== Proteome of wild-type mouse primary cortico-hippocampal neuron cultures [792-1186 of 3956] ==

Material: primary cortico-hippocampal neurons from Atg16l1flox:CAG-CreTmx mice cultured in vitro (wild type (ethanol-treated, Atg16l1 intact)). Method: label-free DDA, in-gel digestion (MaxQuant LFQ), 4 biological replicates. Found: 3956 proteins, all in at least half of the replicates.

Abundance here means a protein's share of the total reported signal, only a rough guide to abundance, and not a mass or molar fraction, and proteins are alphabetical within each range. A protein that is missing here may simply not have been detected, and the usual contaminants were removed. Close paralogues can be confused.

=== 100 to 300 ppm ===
{"gene": "Aacs", "protein": "Acetoacetyl-CoA synthetase"}
{"gene": "Aak1", "protein": "AP2-associated protein kinase 1"}
{"gene": "Abcd3", "protein": "ATP-binding cassette sub-family D member 3"}
{"gene": "Abce1", "protein": "ATP-binding cassette sub-family E member 1"}
{"gene": "Abhd6", "protein": "Monoacylglycerol lipase ABHD6"}
{"gene": "Acaa1a/Acaa1b", "protein": "3-ketoacyl-CoA thiolase A, peroxisomal"}
{"gene": "Acaa2", "protein": "3-ketoacyl-CoA thiolase, mitochondrial"}
{"gene": "Acaca", "protein": "Acetyl-CoA carboxylase 1"}
{"gene": "Acad9", "protein": "Complex I assembly factor ACAD9, mitochondrial"}
{"gene": "Aco1", "protein": "Cytoplasmic aconitate hydratase"}
{"gene": "Acox1", "protein": "Peroxisomal acyl-coenzyme A oxidase 1"}
{"gene": "Acsf2", "protein": "Medium-chain acyl-CoA ligase ACSF2, mitochondrial"}
{"gene": "Adk", "protein": "Adenosine kinase"}
{"gene": "Adss2", "protein": "Adenylosuccinate synthetase isozyme 2"}
{"gene": "Agk", "protein": "Acylglycerol kinase, mitochondrial"}
{"gene": "Agrn", "protein": "Agrin"}
{"gene": "Ahsa1", "protein": "Activator of 90 kDa heat shock protein ATPase homolog 1"}
{"gene": "Aimp1", "protein": "Aminoacyl tRNA synthase complex-interacting multifunctional protein 1"}
{"gene": "Akr1b10", "protein": "aldose reductase"}
{"gene": "Aldh18a1", "protein": "Delta-1-pyrroline-5-carboxylate synthase"}
{"gene": "Aldh1a1", "protein": "Aldehyde dehydrogenase 1A1"}
{"gene": "Aldh4a1", "protein": "Delta-1-pyrroline-5-carboxylate dehydrogenase, mitochondrial"}
{"gene": "Alg2", "protein": "Alpha-1,3/1,6-mannosyltransferase ALG2"}
{"gene": "Anxa1", "protein": "Annexin A1"}
{"gene": "Ap1g1", "protein": "AP-1 complex subunit gamma-1"}
{"gene": "App", "protein": "Amyloid-beta precursor protein"}
{"gene": "Aqp4", "protein": "Aquaporin-4"}
{"gene": "Arf4", "protein": "ADP-ribosylation factor 4"}
{"gene": "Arhgap1", "protein": "Rho GTPase-activating protein 1"}
{"gene": "Arhgef7", "protein": "Rho guanine nucleotide exchange factor 7"}
{"gene": "Arl3", "protein": "ADP-ribosylation factor-like protein 3"}
{"gene": "Arl8b", "protein": "ADP-ribosylation factor-like protein 8B"}
{"gene": "Arpc1b", "protein": "Actin-related protein 2/3 complex subunit 1B"}
{"gene": "Arpc5", "protein": "Actin-related protein 2/3 complex subunit 5"}
{"gene": "Arsb", "protein": "Arylsulfatase B"}
{"gene": "Asah1", "protein": "Acid ceramidase"}
{"gene": "Atad1", "protein": "Outer mitochondrial transmembrane helix translocase"}
{"gene": "Atat1", "protein": "Alpha-tubulin N-acetyltransferase 1"}
{"gene": "Atl1", "protein": "Atlastin-1"}
{"gene": "Atp1b2", "protein": "Sodium/potassium-transporting ATPase subunit beta-2"}
{"gene": "Atp2b3", "protein": "Calcium-transporting ATPase"}
{"gene": "Atp2b4", "protein": "Plasma membrane calcium-transporting ATPase 4"}
{"gene": "Atp5f1c", "protein": "ATP synthase F(1) complex subunit gamma, mitochondrial"}
{"gene": "Atp5mf", "protein": "ATP synthase F(0) complex subunit f, mitochondrial"}
{"gene": "Atp5mg", "protein": "ATP synthase F(0) complex subunit g, mitochondrial"}
{"gene": "Atp6v1g1", "protein": "V-type proton ATPase subunit G 1"}
{"gene": "Atp8a1", "protein": "Phospholipid-transporting ATPase"}
{"gene": "Atxn10", "protein": "Ataxin-10"}
{"gene": "Bag3", "protein": "BAG family molecular chaperone regulator 3"}
{"gene": "Bcap31", "protein": "B-cell receptor-associated protein 31"}
{"gene": "Bclaf1", "protein": "Bcl-2-associated transcription factor 1"}
{"gene": "Bphl", "protein": "Serine hydrolase BPHL"}
{"gene": "Bpnt1", "protein": "3'(2'),5'-bisphosphate nucleotidase 1"}
{"gene": "Bzw1", "protein": "eIF5-mimic protein 2"}
{"gene": "C1qbp", "protein": "Complement component 1 Q subcomponent-binding protein, mitochondrial"}
{"gene": "Ca2", "protein": "Carbonic anhydrase 2"}
{"gene": "Cab39", "protein": "Calcium-binding protein 39"}
{"gene": "Cacna2d1", "protein": "Voltage-dependent calcium channel subunit alpha-2/delta-1"}
{"gene": "Cadm2", "protein": "Cell adhesion molecule 2"}
{"gene": "Camk2g", "protein": "Calcium/calmodulin-dependent protein kinase type II subunit gamma"}
{"gene": "Capg", "protein": "Macrophage-capping protein"}
{"gene": "Capza1", "protein": "F-actin-capping protein subunit alpha-1"}
{"gene": "Casp3", "protein": "Caspase-3"}
{"gene": "Cbx3", "protein": "Chromobox protein homolog 3"}
{"gene": "Cd200", "protein": "OX-2 membrane glycoprotein"}
{"gene": "Cdc42bpb", "protein": "Serine/threonine-protein kinase MRCK beta"}
{"gene": "Cdh13", "protein": "Cadherin-13"}
{"gene": "Cdh2", "protein": "Cadherin-2"}
{"gene": "Chchd3", "protein": "MICOS complex subunit Mic19"}
{"gene": "Chchd6", "protein": "MICOS complex subunit Mic25"}
{"gene": "Chl1", "protein": "Neural cell adhesion molecule L1-like protein"}
{"gene": "Chmp4b", "protein": "Charged multivesicular body protein 4b"}
{"gene": "Cisd1", "protein": "CDGSH iron-sulfur domain-containing protein 1"}
{"gene": "Clic4", "protein": "Chloride intracellular channel protein 4"}
{"gene": "Clip2", "protein": "CAP-Gly domain-containing linker protein 2"}
{"gene": "Clta", "protein": "Clathrin light chain A"}
{"gene": "Cltb", "protein": "Clathrin light chain B"}
{"gene": "Comt", "protein": "Catechol O-methyltransferase"}
{"gene": "Cops2", "protein": "COP9 signalosome complex subunit 2"}
{"gene": "Cops3", "protein": "COP9 signalosome complex subunit 3"}
{"gene": "Cops5", "protein": "COP9 signalosome complex subunit 5"}
{"gene": "Coro1b", "protein": "Coronin-1B"}
{"gene": "Cotl1", "protein": "Coactosin-like protein"}
{"gene": "Cpe", "protein": "Carboxypeptidase E"}
{"gene": "Cpt1a", "protein": "Carnitine O-palmitoyltransferase 1, liver isoform"}
{"gene": "Crk", "protein": "Adapter molecule crk"}
{"gene": "Csnk2b", "protein": "Casein kinase II subunit beta"}
{"gene": "Cstb", "protein": "Cystatin-B"}
{"gene": "Ctbp1", "protein": "C-terminal-binding protein 1"}
{"gene": "Ctnnd1", "protein": "Catenin delta-1"}
{"gene": "Ctnnd2", "protein": "Catenin delta-2"}
{"gene": "Ctps1", "protein": "CTP synthase 1"}
{"gene": "Ctsa", "protein": "Lysosomal protective protein"}
{"gene": "Cul5", "protein": "Cullin-5"}
{"gene": "Cyb5b", "protein": "Cytochrome b5 type B"}
{"gene": "Cyria", "protein": "CYFIP-related Rac1 interactor A"}
{"gene": "Ddx17", "protein": "Probable ATP-dependent RNA helicase DDX17"}
{"gene": "Dhx15", "protein": "ATP-dependent RNA helicase DHX15"}
{"gene": "Dlg2", "protein": "Disks large homolog 2"}
{"gene": "Dlg3", "protein": "Disks large homolog 3"}
{"gene": "Dlg4", "protein": "Disks large homolog 4"}
{"gene": "Dmxl2", "protein": "DmX-like protein 2"}
{"gene": "Dnaja2", "protein": "DnaJ homolog subfamily A member 2"}
{"gene": "Dnajc5", "protein": "DnaJ homolog subfamily C member 5"}
{"gene": "Dnm2", "protein": "Dynamin-2"}
{"gene": "Dnpep", "protein": "Aspartyl aminopeptidase"}
{"gene": "Dync1i1", "protein": "Cytoplasmic dynein 1 intermediate chain 1"}
{"gene": "Dynlrb1", "protein": "Dynein light chain roadblock-type 1"}
{"gene": "Dynlt1", "protein": "Dynein light chain Tctex-type 1"}
{"gene": "Eftud2", "protein": "116 kDa U5 small nuclear ribonucleoprotein component"}
{"gene": "Eif3d", "protein": "Eukaryotic translation initiation factor 3 subunit D"}
{"gene": "Eif3e", "protein": "Eukaryotic translation initiation factor 3 subunit E"}
{"gene": "Eif3f", "protein": "Eukaryotic translation initiation factor 3 subunit F"}
{"gene": "Eif3h", "protein": "Eukaryotic translation initiation factor 3 subunit H"}
{"gene": "Eif3j1/Eif3j2", "protein": "Eukaryotic translation initiation factor 3 subunit J-A"}
{"gene": "Eif4a3", "protein": "Eukaryotic initiation factor 4A-III"}
{"gene": "Eif4e", "protein": "Eukaryotic translation initiation factor 4E"}
{"gene": "Eif5", "protein": "Eukaryotic translation initiation factor 5"}
{"gene": "Elavl3", "protein": "ELAV-like protein 3"}
{"gene": "Emc1", "protein": "ER membrane protein complex subunit 1"}
{"gene": "Epdr1", "protein": "Mammalian ependymin-related protein 1"}
{"gene": "Ergic1", "protein": "Endoplasmic reticulum-Golgi intermediate compartment protein 1"}
{"gene": "Erh", "protein": "Enhancer of rudimentary homolog"}
{"gene": "Erp44", "protein": "Endoplasmic reticulum resident protein 44"}
{"gene": "FAM120A", "protein": "Constitutive coactivator of PPAR-gamma-like protein 1"}
{"gene": "Fam162a", "protein": "Protein FAM162A"}
{"gene": "Farsa", "protein": "Phenylalanine--tRNA ligase alpha subunit"}
{"gene": "Fdps", "protein": "Farnesyl pyrophosphate synthase"}
{"gene": "Fermt2", "protein": "Fermitin family homolog 2"}
{"gene": "Gad2", "protein": "Glutamate decarboxylase 2"}
{"gene": "Gart", "protein": "Trifunctional purine biosynthetic protein adenosine-3"}
{"gene": "Gclm", "protein": "Glutamate--cysteine ligase regulatory subunit"}
{"gene": "Gdap1", "protein": "Ganglioside-induced differentiation-associated protein 1"}
{"gene": "Gdpd1", "protein": "Lysophospholipase D GDPD1"}
{"gene": "Get3", "protein": "ATPase GET3"}
{"gene": "Ggt7", "protein": "Glutathione hydrolase 7"}
{"gene": "Git1", "protein": "ARF GTPase-activating protein GIT1"}
{"gene": "Gja1", "protein": "Gap junction alpha-1 protein"}
{"gene": "Gmps", "protein": "GMP synthase [glutamine-hydrolyzing]"}
{"gene": "Gna11", "protein": "Guanine nucleotide-binding protein subunit alpha-11"}
{"gene": "Gnas", "protein": "Guanine nucleotide-binding protein G(s) subunit alpha isoforms short"}
{"gene": "Gpc1", "protein": "Glypican-1"}
{"gene": "Gpd1", "protein": "Glycerol-3-phosphate dehydrogenase [NAD(+)], cytoplasmic"}
{"gene": "Gpsm1", "protein": "G-protein-signaling modulator 1"}
{"gene": "Gpx4", "protein": "Phospholipid hydroperoxide glutathione peroxidase GPX4"}
{"gene": "Grb2", "protein": "Growth factor receptor-bound protein 2"}
{"gene": "Gria2", "protein": "Glutamate receptor"}
{"gene": "Gsn", "protein": "Gelsolin"}
{"gene": "Gsr", "protein": "Glutathione reductase, mitochondrial"}
{"gene": "Gsto1", "protein": "Glutathione S-transferase omega-1"}
{"gene": "H1-4", "protein": "Histone H1.4"}
{"gene": "H1-5", "protein": "Histone H1.5"}
{"gene": "Hacd3", "protein": "Very-long-chain (3R)-3-hydroxyacyl-CoA dehydratase 3"}
{"gene": "Hadh", "protein": "Hydroxyacyl-coenzyme A dehydrogenase, mitochondrial"}
{"gene": "Hagh", "protein": "Hydroxyacylglutathione hydrolase, mitochondrial"}
{"gene": "Hars1", "protein": "Histidine--tRNA ligase, cytoplasmic"}
{"gene": "Hdgf", "protein": "Hepatoma-derived growth factor"}
{"gene": "Hdlbp", "protein": "Vigilin"}
{"gene": "Hexb", "protein": "Beta-hexosaminidase subunit beta"}
{"gene": "Hgs", "protein": "Hepatocyte growth factor-regulated tyrosine kinase substrate"}
{"gene": "Hmgn2", "protein": "Non-histone chromosomal protein HMG-17"}
{"gene": "Hnrnpab", "protein": "Heterogeneous nuclear ribonucleoprotein A/B"}
{"gene": "Hnrnpdl", "protein": "Heterogeneous nuclear ribonucleoprotein D-like"}
{"gene": "Hnrnpf", "protein": "Heterogeneous nuclear ribonucleoprotein F"}
{"gene": "Hnrnpll", "protein": "Heterogeneous nuclear ribonucleoprotein L-like"}
{"gene": "Hprt1", "protein": "Hypoxanthine-guanine phosphoribosyltransferase"}
{"gene": "Hras", "protein": "GTPase HRas"}
{"gene": "Hspg2", "protein": "Basement membrane-specific heparan sulfate proteoglycan core protein"}
{"gene": "Huwe1", "protein": "E3 ubiquitin-protein ligase HUWE1"}
{"gene": "Ide", "protein": "Insulin-degrading enzyme"}
{"gene": "Idi1", "protein": "Isopentenyl-diphosphate Delta-isomerase 1"}
{"gene": "Ilf2", "protein": "Interleukin enhancer-binding factor 2"}
{"gene": "Ilf3", "protein": "Interleukin enhancer-binding factor 3"}
{"gene": "Impa1", "protein": "Inositol monophosphatase 1"}
{"gene": "Ina", "protein": "Alpha-internexin"}
{"gene": "Itgb5", "protein": "Integrin beta-5"}
{"gene": "Itsn1", "protein": "Intersectin-1"}
{"gene": "Ivd", "protein": "Isovaleryl-CoA dehydrogenase, mitochondrial"}
{"gene": "Jpt1", "protein": "Jupiter microtubule associated homolog 1"}
{"gene": "Kcnj10", "protein": "ATP-sensitive inward rectifier potassium channel 10"}
{"gene": "Kiaa1671", "protein": "Uncharacterized protein KIAA1671"}
{"gene": "Kif1a", "protein": "Kinesin-like protein KIF1A"}
{"gene": "Kif2a", "protein": "Kinesin-like protein KIF2A"}
{"gene": "Kpna3", "protein": "Importin subunit alpha-4"}
{"gene": "Ktn1", "protein": "Kinectin"}
{"gene": "Lamp1", "protein": "Lysosome-associated membrane glycoprotein 1"}
{"gene": "Lamp2", "protein": "Lysosome-associated membrane glycoprotein 2"}
{"gene": "Lars1", "protein": "Leucine--tRNA ligase, cytoplasmic"}
{"gene": "Lonp1", "protein": "Lon protease homolog, mitochondrial"}
{"gene": "Lrpap1", "protein": "Alpha-2-macroglobulin receptor-associated protein"}
{"gene": "Lrrc59", "protein": "Leucine-rich repeat-containing protein 59"}
{"gene": "Lsamp", "protein": "Limbic system-associated membrane protein"}
{"gene": "Macroh2a1", "protein": "Core histone macro-H2A.1"}
{"gene": "Macroh2a2", "protein": "Core histone macro-H2A.2"}
{"gene": "Manf", "protein": "Mesencephalic astrocyte-derived neurotrophic factor"}
{"gene": "Maoa", "protein": "Amine oxidase [flavin-containing] A"}
{"gene": "Map2k4", "protein": "Dual specificity mitogen-activated protein kinase kinase 4"}
{"gene": "Map4k4", "protein": "Mitogen-activated protein kinase kinase kinase kinase 4"}
{"gene": "Mapk3", "protein": "Mitogen-activated protein kinase 3"}
{"gene": "Mapre2", "protein": "Microtubule-associated protein RP/EB family member 2"}
{"gene": "Mars1", "protein": "Methionine--tRNA ligase, cytoplasmic"}
{"gene": "Mat2a", "protein": "S-adenosylmethionine synthase isoform type-2"}
{"gene": "Mccc2", "protein": "Methylcrotonoyl-CoA carboxylase beta chain, mitochondrial"}
{"gene": "Mfge8", "protein": "Lactadherin"}
{"gene": "Mlec", "protein": "Malectin"}
{"gene": "Mprip", "protein": "Myosin phosphatase Rho-interacting protein"}
{"gene": "Mpst", "protein": "3-mercaptopyruvate sulfurtransferase"}
{"gene": "Mrpl12", "protein": "Large ribosomal subunit protein bL12m"}
{"gene": "Mtcl3", "protein": "Microtubule cross-linking factor 3"}
{"gene": "Nap1l1", "protein": "Nucleosome assembly protein 1-like 1"}
{"gene": "Napa", "protein": "Alpha-soluble NSF attachment protein"}
{"gene": "Ndrg3", "protein": "Protein NDRG3"}
{"gene": "Ndrg4", "protein": "Protein NDRG4"}
{"gene": "Ndufa13", "protein": "NADH dehydrogenase [ubiquinone] 1 alpha subcomplex subunit 13"}
{"gene": "Ndufa4", "protein": "Cytochrome c oxidase subunit NDUFA4"}
{"gene": "Ndufa9", "protein": "NADH dehydrogenase [ubiquinone] 1 alpha subcomplex subunit 9, mitochondrial"}
{"gene": "Ndufab1", "protein": "Acyl carrier protein, mitochondrial"}
{"gene": "Ndufb10", "protein": "NADH dehydrogenase [ubiquinone] 1 beta subcomplex subunit 10"}
{"gene": "Ndufs3", "protein": "NADH dehydrogenase [ubiquinone] iron-sulfur protein 3, mitochondrial"}
{"gene": "Ndufs5", "protein": "NADH dehydrogenase [ubiquinone] iron-sulfur protein 5"}
{"gene": "Ndufs6", "protein": "NADH dehydrogenase [ubiquinone] iron-sulfur protein 6, mitochondrial"}
{"gene": "Ndufv2", "protein": "NADH dehydrogenase [ubiquinone] flavoprotein 2, mitochondrial"}
{"gene": "Nedd4", "protein": "E3 ubiquitin-protein ligase NEDD4"}
{"gene": "Negr1", "protein": "Neuronal growth regulator 1"}
{"gene": "Neo1", "protein": "Neogenin"}
{"gene": "Nipsnap1", "protein": "Protein NipSnap homolog 1"}
{"gene": "Nipsnap2", "protein": "Protein NipSnap homolog 2"}
{"gene": "Nln", "protein": "Neurolysin, mitochondrial"}
{"gene": "Nme1", "protein": "Nucleoside diphosphate kinase A"}
{"gene": "Nomo1", "protein": "BOS complex subunit NOMO1"}
{"gene": "Nova2", "protein": "RNA-binding protein Nova-2"}
{"gene": "Nrcam", "protein": "Neuronal cell adhesion molecule"}
{"gene": "Nrdc", "protein": "Nardilysin"}
{"gene": "Nutf2", "protein": "Nuclear transport factor 2"}
{"gene": "Ogdhl", "protein": "2-oxoglutarate dehydrogenase-like, mitochondrial"}
{"gene": "Ogt", "protein": "UDP-N-acetylglucosamine--peptide N-acetylglucosaminyltransferase 110 kDa subunit"}
{"gene": "Oplah", "protein": "5-oxoprolinase"}
{"gene": "Pacsin1", "protein": "Protein kinase C and casein kinase substrate in neurons protein 1"}
{"gene": "Padi2", "protein": "Protein-arginine deiminase type-2"}
{"gene": "Pafah1b2", "protein": "Platelet-activating factor acetylhydrolase IB subunit alpha2"}
{"gene": "Pafah1b3", "protein": "Platelet-activating factor acetylhydrolase IB subunit alpha1"}
{"gene": "Paics", "protein": "Bifunctional phosphoribosylaminoimidazole carboxylase/phosphoribosylaminoimidazole succinocarboxamide synthetase"}
{"gene": "Pak2", "protein": "Serine/threonine-protein kinase PAK 2"}
{"gene": "Palld", "protein": "Palladin"}
{"gene": "Pclo", "protein": "Protein piccolo"}
{"gene": "Pcmt1", "protein": "Protein-L-isoaspartate(D-aspartate) O-methyltransferase"}
{"gene": "Pcyox1", "protein": "Prenylcysteine oxidase 1"}
{"gene": "Pfkl", "protein": "ATP-dependent 6-phosphofructokinase, liver type"}
{"gene": "Pfn2", "protein": "Profilin-2"}
{"gene": "Pgls", "protein": "6-phosphogluconolactonase"}
{"gene": "Pgm2l1", "protein": "Glucose 1,6-bisphosphate synthase"}
{"gene": "Pip4k2b", "protein": "Phosphatidylinositol 5-phosphate 4-kinase type-2 beta"}
{"gene": "Pla2g7", "protein": "Platelet-activating factor acetylhydrolase"}
{"gene": "Plaa", "protein": "Phospholipase A-2-activating protein"}
{"gene": "Pls3", "protein": "Plastin-3"}
{"gene": "Plxna4", "protein": "Plexin-A4"}
{"gene": "Plxnb2", "protein": "Plexin-B2"}
{"gene": "Pnp", "protein": "Purine nucleoside phosphorylase"}
{"gene": "Ppa2", "protein": "Inorganic pyrophosphatase 2, mitochondrial"}
{"gene": "Ppfia3", "protein": "Liprin-alpha-3"}
{"gene": "Ppm1e", "protein": "Protein phosphatase 1E"}
{"gene": "Ppp1r12a", "protein": "Protein phosphatase 1 regulatory subunit 12A"}
{"gene": "Ppp1r7", "protein": "Protein phosphatase 1 regulatory subunit 7"}
{"gene": "Ppp1r9b", "protein": "Neurabin-2"}
{"gene": "Ppp2r5d", "protein": "Serine/threonine-protein phosphatase 2A 56 kDa regulatory subunit"}
{"gene": "Ppp2r5e", "protein": "Serine/threonine-protein phosphatase 2A 56 kDa regulatory subunit epsilon isoform"}
{"gene": "Ppp5c", "protein": "Serine/threonine-protein phosphatase 5"}
{"gene": "Ppt1", "protein": "Palmitoyl-protein thioesterase 1"}
{"gene": "Prdx4", "protein": "Peroxiredoxin-4"}
{"gene": "Prkce", "protein": "Protein kinase C epsilon type"}
{"gene": "Prkcg", "protein": "Protein kinase C gamma type"}
{"gene": "Prpf8", "protein": "Pre-mRNA-processing-splicing factor 8"}
{"gene": "Psip1", "protein": "PC4 and SFRS1-interacting protein"}
{"gene": "Psma2", "protein": "Proteasome subunit alpha type-2"}
{"gene": "Psma4", "protein": "Proteasome subunit alpha type-4"}
{"gene": "Psmb3", "protein": "Proteasome subunit beta type-3"}
{"gene": "Psmb4", "protein": "Proteasome subunit beta type-4"}
{"gene": "Psmd4", "protein": "26S proteasome non-ATPase regulatory subunit 4"}
{"gene": "Psmd5", "protein": "26S proteasome non-ATPase regulatory subunit 5"}
{"gene": "Psmd7", "protein": "26S proteasome non-ATPase regulatory subunit 7"}
{"gene": "Psmd8", "protein": "26S proteasome non-ATPase regulatory subunit 8"}
{"gene": "Psme1", "protein": "Proteasome activator complex subunit 1"}
{"gene": "Ptbp1", "protein": "Polypyrimidine tract-binding protein 1"}
{"gene": "Ptpn11", "protein": "Tyrosine-protein phosphatase non-receptor type 11"}
{"gene": "Pycr2", "protein": "Pyrroline-5-carboxylate reductase 2"}
{"gene": "Q91V76", "protein": "Ester hydrolase C11orf54 homolog"}
{"gene": "Qars1", "protein": "Glutamine--tRNA ligase"}
{"gene": "Qdpr", "protein": "Dihydropteridine reductase"}
{"gene": "Rab18", "protein": "Ras-related protein Rab-18"}
{"gene": "Rab21", "protein": "Ras-related protein Rab-21"}
{"gene": "Rab31", "protein": "Ras-related protein Rab-31"}
{"gene": "Rad23b", "protein": "UV excision repair protein RAD23 homolog B"}
{"gene": "Ranbp1", "protein": "Ran-specific GTPase-activating protein"}
{"gene": "Rap1b", "protein": "Ras-related protein Rap-1b"}
{"gene": "Rbbp4", "protein": "Histone-binding protein RBBP4"}
{"gene": "Rbm14", "protein": "RNA-binding protein 14"}
{"gene": "Rbm3", "protein": "RNA-binding protein 3"}
{"gene": "Rbp1", "protein": "Retinol-binding protein 1"}
{"gene": "Rdx", "protein": "Radixin"}
{"gene": "Rhob", "protein": "Rho-related GTP-binding protein RhoB"}
{"gene": "Rnpep", "protein": "Aminopeptidase B"}
{"gene": "Rpl18", "protein": "Large ribosomal subunit protein eL18"}
{"gene": "Rpl22", "protein": "Large ribosomal subunit protein eL22"}
{"gene": "Rpl24", "protein": "Large ribosomal subunit protein eL24"}
{"gene": "Rpl31", "protein": "Large ribosomal subunit protein eL31"}
{"gene": "Rpl35a", "protein": "Large ribosomal subunit protein eL33"}
{"gene": "Rpl36a", "protein": "Large ribosomal subunit protein eL42"}
{"gene": "Rps10", "protein": "Small ribosomal subunit protein eS10"}
{"gene": "Rps13", "protein": "Small ribosomal subunit protein uS15"}
{"gene": "Rps15", "protein": "Small ribosomal subunit protein uS19"}
{"gene": "Rps15a", "protein": "Small ribosomal subunit protein uS8"}
{"gene": "Rps21", "protein": "Small ribosomal subunit protein eS21"}
{"gene": "Rps25", "protein": "Small ribosomal subunit protein eS25"}
{"gene": "Rrbp1", "protein": "Ribosome-binding protein 1"}
{"gene": "RTRAF", "protein": "RNA transcription, translation and transport factor protein"}
{"gene": "Ruvbl1", "protein": "RuvB-like 1"}
{"gene": "S100a11", "protein": "Protein S100-A11"}
{"gene": "S100a13", "protein": "Protein S100-A13"}
{"gene": "S100a4", "protein": "Protein S100-A4"}
{"gene": "Sacm1l", "protein": "Phosphatidylinositol-3-phosphatase SAC1"}
{"gene": "Sae1", "protein": "SUMO-activating enzyme subunit 1"}
{"gene": "Samm50", "protein": "Sorting and assembly machinery component 50 homolog"}
{"gene": "Sar1b", "protein": "Small COPII coat GTPase SAR1B"}
{"gene": "Scamp1", "protein": "Secretory carrier-associated membrane protein 1"}
{"gene": "Scarb2", "protein": "Lysosome membrane protein 2"}
{"gene": "Sdcbp", "protein": "Syntenin-1"}
{"gene": "Sec22b", "protein": "Vesicle-trafficking protein SEC22b"}
{"gene": "Sec23a", "protein": "Protein transport protein Sec23A"}
{"gene": "Serpinb6", "protein": "Serpin B6"}
{"gene": "Sf3b1", "protein": "Splicing factor 3B subunit 1"}
{"gene": "Sf3b3", "protein": "Splicing factor 3B subunit 3"}
{"gene": "Sfxn3", "protein": "Sideroflexin-3"}
{"gene": "Sgpl1", "protein": "Sphingosine-1-phosphate lyase 1"}
{"gene": "Sgta", "protein": "Small glutamine-rich tetratricopeptide repeat-containing protein alpha"}
{"gene": "Sh3bgrl", "protein": "Adapter Sh3bgrl"}
{"gene": "Shmt2", "protein": "Serine hydroxymethyltransferase, mitochondrial"}
{"gene": "Sirpa", "protein": "Tyrosine-protein phosphatase non-receptor type substrate 1"}
{"gene": "Slc12a5", "protein": "Solute carrier family 12 member 5"}
{"gene": "Slc38a3", "protein": "Sodium-coupled neutral amino acid transporter 3"}
{"gene": "Slc4a4", "protein": "Anion exchange protein"}
{"gene": "Smarcc2", "protein": "SWI/SNF complex subunit SMARCC2"}
{"gene": "Snap47", "protein": "Synaptosomal-associated protein 47"}
{"gene": "Sncb", "protein": "Beta-synuclein"}
{"gene": "Snx1", "protein": "Sorting nexin-1"}
{"gene": "Snx27", "protein": "Sorting nexin-27"}
{"gene": "Sorbs1", "protein": "Sorbin and SH3 domain containing 1"}
{"gene": "Sparc", "protein": "SPARC"}
{"gene": "Spock2", "protein": "Testican-2"}
{"gene": "Spr", "protein": "Sepiapterin reductase"}
{"gene": "Srcin1", "protein": "SRC kinase signaling inhibitor 1"}
{"gene": "Srgap2", "protein": "SLIT-ROBO Rho GTPase-activating protein 2"}
{"gene": "Srgap3", "protein": "SLIT-ROBO Rho GTPase-activating protein 3"}
{"gene": "Sri", "protein": "Sorcin"}
{"gene": "Srm", "protein": "Spermidine synthase"}
{"gene": "Srsf2", "protein": "Serine/arginine-rich splicing factor 2"}
{"gene": "Srsf5", "protein": "Serine/arginine-rich splicing factor 5"}
{"gene": "Stx12", "protein": "Syntaxin-12"}
{"gene": "Sumo3", "protein": "Small ubiquitin-related modifier 3"}
{"gene": "Synj1", "protein": "Synaptojanin-1"}
{"gene": "Syp", "protein": "Synaptophysin"}
{"gene": "Tars1", "protein": "Threonine--tRNA ligase 1, cytoplasmic"}
{"gene": "Tbca", "protein": "Tubulin-specific chaperone A"}
{"gene": "Tceal3", "protein": "Transcription elongation factor A protein-like 3"}
{"gene": "Tecr", "protein": "Very-long-chain enoyl-CoA reductase"}
{"gene": "Thrap3", "protein": "Thyroid hormone receptor-associated protein 3"}
{"gene": "Timm9", "protein": "Mitochondrial import inner membrane translocase subunit Tim9"}
{"gene": "Tm9sf2", "protein": "Transmembrane 9 superfamily member 2"}
{"gene": "Tm9sf3", "protein": "Transmembrane 9 superfamily member 3"}
{"gene": "Tmed10", "protein": "Transmembrane emp24 domain-containing protein 10"}
{"gene": "Tmed7", "protein": "Transmembrane emp24 domain-containing protein 7"}
{"gene": "Tom1l2", "protein": "TOM1-like protein 2"}
{"gene": "Tpd52l2", "protein": "Tumor protein D54"}
{"gene": "Tpp1", "protein": "Tripeptidyl-peptidase 1"}
{"gene": "Trap1", "protein": "Heat shock protein 75 kDa, mitochondrial"}
{"gene": "Trio", "protein": "Triple functional domain protein"}
{"gene": "Tst", "protein": "Thiosulfate sulfurtransferase"}
{"gene": "Txndc5", "protein": "Thioredoxin domain-containing protein 5"}
{"gene": "Uba2", "protein": "SUMO-activating enzyme subunit 2"}
{"gene": "Ube2m", "protein": "NEDD8-conjugating enzyme Ubc12"}
{"gene": "Ube2o", "protein": "(E3-independent) E2 ubiquitin-conjugating enzyme UBE2O"}
{"gene": "Ubqln1", "protein": "Ubiquilin-1"}
{"gene": "Ubqln2", "protein": "Ubiquilin-2"}
{"gene": "Ubr4", "protein": "E3 ubiquitin-protein ligase UBR4"}
{"gene": "Upf1", "protein": "Regulator of nonsense transcripts 1"}
{"gene": "Uqcrh", "protein": "Cytochrome b-c1 complex subunit 6, mitochondrial"}
{"gene": "Usp14", "protein": "Ubiquitin carboxyl-terminal hydrolase 14"}
{"gene": "Vat1", "protein": "Synaptic vesicle membrane protein VAT-1 homolog"}
{"gene": "Vps26b", "protein": "Vacuolar protein sorting-associated protein 26B"}
{"gene": "Vwa5a", "protein": "von Willebrand factor A domain-containing protein 5A"}
{"gene": "Wars1", "protein": "Tryptophan--tRNA ligase, cytoplasmic"}
{"gene": "Wasf1", "protein": "Actin-binding protein WASF1"}
{"gene": "Wdr47", "protein": "WD repeat-containing protein 47"}
{"gene": "Wdr7", "protein": "WD repeat-containing protein 7"}
{"gene": "Xpnpep1", "protein": "Xaa-Pro aminopeptidase 1"}
{"gene": "Ykt6", "protein": "Synaptobrevin homolog YKT6"}